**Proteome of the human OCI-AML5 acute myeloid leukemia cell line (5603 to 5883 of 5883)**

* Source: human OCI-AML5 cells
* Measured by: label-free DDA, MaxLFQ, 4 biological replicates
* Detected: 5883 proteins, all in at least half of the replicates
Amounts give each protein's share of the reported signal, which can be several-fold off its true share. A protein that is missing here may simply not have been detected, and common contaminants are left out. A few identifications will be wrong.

| Gene name | Share (ppm) | Seen in |
| --- | --- | --- |
| TARS3 | 3.1 | 3/4 |
| HDAC8 | 3.1 | 3/4 |
| SASH1 | 3.1 | 2/4 |
| MTFR2 | 3 | 4/4 |
| SLC66A2 | 3 | 3/4 |
| JADE1 | 3 | 3/4 |
| MTA3 | 3 | 3/4 |
| MRPL52 | 3 | 3/4 |
| TIFA | 3 | 4/4 |
| DMD | 3 | 2/4 |
| PKN2 | 3 | 2/4 |
| AMD1 | 3 | 4/4 |
| FAM118A | 3 | 3/4 |
| PRKCQ | 3 | 2/4 |
| MEAK7 | 3 | 3/4 |
| NDRG2 | 3 | 2/4 |
| ORMDL2 | 3 | 3/4 |
| ESPL1 | 3 | 3/4 |
| CAMK1 | 2.9 | 2/4 |
| C2orf69 | 2.9 | 3/4 |
| TSR2 | 2.9 | 3/4 |
| CPNE7 | 2.9 | 3/4 |
| RMI1 | 2.9 | 3/4 |
| ZNF121 | 2.9 | 3/4 |
| PDCD2L | 2.9 | 2/4 |
| ITPRID2 | 2.9 | 3/4 |
| ABL2 | 2.9 | 4/4 |
| NRAS | 2.9 | 2/4 |
| AMFR | 2.9 | 2/4 |
| UEVLD | 2.9 | 3/4 |
| WDTC1 | 2.9 | 2/4 |
| VSIR | 2.9 | 4/4 |
| SLC38A9 | 2.9 | 3/4 |
| ANKLE1 | 2.9 | 4/4 |
| LAPTM5 | 2.9 | 2/4 |
| NAGPA | 2.8 | 2/4 |
| ME3 | 2.8 | 3/4 |
| NUDT8 | 2.8 | 2/4 |
| MTSS2 | 2.8 | 4/4 |
| TFPT | 2.8 | 4/4 |
| STRADA | 2.8 | 3/4 |
| SPDL1 | 2.8 | 2/4 |
| SMIM13 | 2.8 | 4/4 |
| BPHL | 2.8 | 2/4 |
| LRR1 | 2.8 | 3/4 |
| LIN54 | 2.8 | 4/4 |
| APOBEC3G | 2.8 | 4/4 |
| VHL | 2.8 | 2/4 |
| NT5C3B | 2.8 | 2/4 |
| CENPS | 2.8 | 4/4 |
| ST7 | 2.8 | 3/4 |
| TBPL1 | 2.8 | 3/4 |
| ID1 | 2.8 | 4/4 |
| TAX1BP3 | 2.7 | 2/4 |
| TMC8 | 2.7 | 2/4 |
| POLM | 2.7 | 4/4 |
| CLSPN | 2.7 | 2/4 |
| PDSS2 | 2.7 | 2/4 |
| SNRK | 2.7 | 2/4 |
| SESN2 | 2.7 | 3/4 |
| DTL | 2.7 | 3/4 |
| WDR59 | 2.7 | 3/4 |
| VPS37B | 2.7 | 2/4 |
| RNF7 | 2.7 | 3/4 |
| DFFB | 2.7 | 3/4 |
| ZNF761 | 2.7 | 2/4 |
| CCR2 | 2.6 | 3/4 |
| ORAI1 | 2.6 | 3/4 |
| FN3K | 2.6 | 3/4 |
| RIPK3 | 2.6 | 2/4 |
| PGS1 | 2.6 | 3/4 |
| SLC35F2 | 2.6 | 3/4 |
| VMA12 | 2.6 | 2/4 |
| ANKMY2 | 2.6 | 2/4 |
| AP4M1 | 2.5 | 3/4 |
| TLK1 | 2.5 | 2/4 |
| LDLR | 2.5 | 2/4 |
| TP53BP2 | 2.5 | 2/4 |
| SLC25A40 | 2.5 | 2/4 |
| YY2 | 2.5 | 3/4 |
| TUBA8 | 2.5 | 2/4 |
| YIPF3 | 2.5 | 3/4 |
| IP6K1 | 2.5 | 3/4 |
| PITPNC1 | 2.5 | 2/4 |
| FHL2 | 2.5 | 4/4 |
| FBXL18 | 2.5 | 2/4 |
| USF2 | 2.5 | 2/4 |
| TPK1 | 2.5 | 2/4 |
| CALCOCO2 | 2.5 | 2/4 |
| MAP4K2 | 2.5 | 2/4 |
| RNF135 | 2.4 | 3/4 |
| BCL7B | 2.4 | 2/4 |
| MAD2L1BP | 2.4 | 2/4 |
| BCL2L1 | 2.4 | 3/4 |
| RALGAPA2 | 2.4 | 3/4 |
| HPS4 | 2.4 | 2/4 |
| TRAPPC6B | 2.4 | 2/4 |
| KRIT1 | 2.4 | 2/4 |
| SLC7A2 | 2.3 | 3/4 |
| HEMK2 | 2.3 | 4/4 |
| PTGFRN | 2.3 | 2/4 |
| TNFRSF10B | 2.3 | 2/4 |
| FPGT | 2.3 | 2/4 |
| ARB2A | 2.3 | 2/4 |
| WDR7 | 2.3 | 2/4 |
| ICAM1 | 2.3 | 4/4 |
| DNAJB14 | 2.3 | 2/4 |
| BRAF | 2.3 | 2/4 |
| TBC1D4 | 2.3 | 3/4 |
| KSR1 | 2.3 | 3/4 |
| MOCS2 | 2.3 | 2/4 |
| PUSL1 | 2.3 | 3/4 |
| ADGRA2 | 2.3 | 2/4 |
| TMBIM1 | 2.3 | 3/4 |
| TRAPPC2/TRAPPC2B | 2.3 | 3/4 |
| GLCE | 2.3 | 2/4 |
| SKP2 | 2.3 | 3/4 |
| CIR1 | 2.2 | 2/4 |
| B4GALT1 | 2.2 | 3/4 |
| TADA1 | 2.2 | 2/4 |
| MED13L | 2.2 | 2/4 |
| TTYH3 | 2.2 | 2/4 |
| POLR1H | 2.2 | 2/4 |
| GAS7 | 2.2 | 2/4 |
| BIRC5 | 2.2 | 2/4 |
| SMIM15 | 2.2 | 3/4 |
| PRDM8 | 2.2 | 3/4 |
| TYW1/TYW1B | 2.2 | 2/4 |
| SLC15A4 | 2.2 | 2/4 |
| SLC1A3 | 2.2 | 2/4 |
| COQ8B | 2.2 | 2/4 |
| TIMP1 | 2.1 | 3/4 |
| ANKRD16 | 2.1 | 2/4 |
| ZFYVE19 | 2.1 | 2/4 |
| NCOA7 | 2.1 | 2/4 |
| SELENOO | 2.1 | 2/4 |
| FBXO3 | 2.1 | 2/4 |
| TMC6 | 2.1 | 2/4 |
| DGUOK | 2.1 | 2/4 |
| MTERF4 | 2.1 | 3/4 |
| GMNN | 2.1 | 2/4 |
| RBM23 | 2.1 | 3/4 |
| CRIPT | 2.1 | 2/4 |
| STX11 | 2.1 | 3/4 |
| UGT3A2 | 2 | 3/4 |
| RCCD1 | 2 | 2/4 |
| HGSNAT | 2 | 2/4 |
| UBXN8 | 2 | 2/4 |
| SOS1 | 2 | 4/4 |
| PRMT6 | 2 | 2/4 |
| TMEM106B | 2 | 2/4 |
| C19orf47 | 2 | 2/4 |
| KYAT1 | 2 | 2/4 |
| IL3RA | 2 | 2/4 |
| CDC42SE2 | 2 | 2/4 |
| C15orf39 | 2 | 2/4 |
| RARS2 | 1.9 | 2/4 |
| INO80C | 1.9 | 2/4 |
| RANGRF | 1.9 | 2/4 |
| TCEAL4 | 1.9 | 2/4 |
| GTPBP3 | 1.9 | 2/4 |
| BPGM | 1.9 | 2/4 |
| LATS1 | 1.9 | 2/4 |
| SMCR8 | 1.9 | 2/4 |
| CLN5 | 1.8 | 2/4 |
| SP110 | 1.8 | 2/4 |
| SEPSECS | 1.8 | 2/4 |
| CPNE8 | 1.8 | 2/4 |
| TWF1 | 1.8 | 2/4 |
| TAPT1 | 1.8 | 2/4 |
| UPF3A | 1.8 | 2/4 |
| CYLD | 1.8 | 2/4 |
| RRAS | 1.8 | 2/4 |
| INPP5A | 1.8 | 2/4 |
| UBAP1 | 1.7 | 2/4 |
| GPR107 | 1.7 | 2/4 |
| FOXP2 | 1.7 | 2/4 |
| PEX1 | 1.7 | 2/4 |
| IRF2 | 1.7 | 2/4 |
| CHML | 1.7 | 2/4 |
| CMBL | 1.7 | 2/4 |
| KCTD12 | 1.7 | 2/4 |
| MCUB | 1.7 | 3/4 |
| TMEM245 | 1.7 | 2/4 |
| SLPI | 1.7 | 2/4 |
| RAD54B | 1.6 | 2/4 |
| GIPC3 | 1.6 | 2/4 |
| ZBED1 | 1.6 | 2/4 |
| PRKD3 | 1.6 | 2/4 |
| C17orf75 | 1.6 | 2/4 |
| CENPP | 1.6 | 3/4 |
| SENP6 | 1.6 | 2/4 |
| MYL6B | 1.6 | 2/4 |
| DHX40 | 1.6 | 2/4 |
| RTN2 | 1.6 | 3/4 |
| SUMF1 | 1.6 | 2/4 |
| ZBED4 | 1.6 | 2/4 |
| ZFX/ZFY | 1.6 | 2/4 |
| EAPP | 1.6 | 2/4 |
| ACAP1 | 1.6 | 2/4 |
| RFXAP | 1.6 | 2/4 |
| AAMDC | 1.6 | 2/4 |
| EEF1AKMT2 | 1.6 | 2/4 |
| SS18L2 | 1.6 | 2/4 |
| SUV39H1 | 1.6 | 2/4 |
| ATP9B | 1.6 | 2/4 |
| SLC9A6 | 1.5 | 2/4 |
| EMC6 | 1.5 | 2/4 |
| GNPDA2 | 1.5 | 2/4 |
| GIMAP1 | 1.5 | 2/4 |
| CCPG1 | 1.5 | 2/4 |
| TIMM10B | 1.5 | 2/4 |
| HAUS2 | 1.5 | 2/4 |
| CASP9 | 1.5 | 2/4 |
| ZNF131 | 1.5 | 2/4 |
| QPRT | 1.5 | 2/4 |
| MLLT3 | 1.5 | 2/4 |
| MFSD12 | 1.5 | 2/4 |
| RAD1 | 1.5 | 2/4 |
| CYBRD1 | 1.5 | 2/4 |
| UQCC6 | 1.5 | 2/4 |
| AIRIM | 1.5 | 2/4 |
| N4BP1 | 1.5 | 2/4 |
| AGAP2 | 1.5 | 2/4 |
| CHSY1 | 1.4 | 2/4 |
| RAB20 | 1.4 | 2/4 |
| ZBTB14 | 1.4 | 2/4 |
| TYSND1 | 1.4 | 2/4 |
| HMGCR | 1.4 | 2/4 |
| HSP90AB4P | 1.4 | 2/4 |
| NEK4 | 1.4 | 2/4 |
| POFUT2 | 1.4 | 2/4 |
| ENOSF1 | 1.4 | 2/4 |
| BORCS8 | 1.4 | 2/4 |
| AP3S2/ARPIN | 1.4 | 2/4 |
| PAGR1 | 1.4 | 2/4 |
| FAM204A | 1.4 | 2/4 |
| SLC38A7 | 1.4 | 2/4 |
| ZDHHC2 | 1.4 | 2/4 |
| IQGAP3 | 1.4 | 2/4 |
| ICMT | 1.3 | 2/4 |
| BICD1 | 1.3 | 2/4 |
| PHF21A | 1.3 | 2/4 |
| CSNK1G1 | 1.3 | 3/4 |
| ERCC6 | 1.3 | 2/4 |
| AGT | 1.3 | 2/4 |
| SNX11 | 1.3 | 2/4 |
| LRRC8A | 1.3 | 2/4 |
| DESI2 | 1.3 | 2/4 |
| PACS2 | 1.3 | 3/4 |
| MRTFB | 1.3 | 2/4 |
| COMTD1 | 1.3 | 2/4 |
| PHYKPL | 1.3 | 2/4 |
| AASS | 1.3 | 2/4 |
| ARHGEF40 | 1.2 | 2/4 |
| TMEM14C | 1.2 | 2/4 |
| TRAF3 | 1.2 | 2/4 |
| GLI2 | 1.2 | 2/4 |
| TMEM177 | 1.2 | 2/4 |
| SART3 | 1.2 | 2/4 |
| SV2A | 1.1 | 2/4 |
| TBXAS1 | 1.1 | 2/4 |
| C2orf76 | 1.1 | 2/4 |
| ASB6 | 1.1 | 2/4 |
| TTC28 | 1.1 | 2/4 |
| AKAP10 | 1.1 | 2/4 |
| SPAG1 | 1.1 | 2/4 |
| TMEM222 | 1.1 | 2/4 |
| PIK3R5 | 1.1 | 2/4 |
| ACAD8 | 1.1 | 2/4 |
| CDC37L1 | 1.1 | 2/4 |
| ALKBH8 | 1 | 2/4 |
| PEDS1 | 1 | 2/4 |
| COA5 | 0.95 | 2/4 |
| DGKG | 0.95 | 2/4 |
| CTNNB1 | 0.87 | 2/4 |
| GATAD1 | 0.87 | 2/4 |
| SMDT1 | 0.81 | 2/4 |
| DOLPP1 | 0.79 | 2/4 |
| FBXO28 | 0.71 | 2/4 |
| EHD2 | 0.62 | 2/4 |